**Oryza sativa Os03g0332700 – Os03g0332700 protein [A0A8J8YGB8]**

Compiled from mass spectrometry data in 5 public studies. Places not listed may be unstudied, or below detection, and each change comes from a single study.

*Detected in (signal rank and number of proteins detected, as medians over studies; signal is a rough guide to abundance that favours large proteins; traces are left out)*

- leaf [#1300 of 7800 (3 studies, 670 to 2200)]
- seedling [#1300 of 4200 (1 study)]
- seed [#2200 of 6000 (1 study)]
- cultured cells [#1300 of 1900 (1 study)]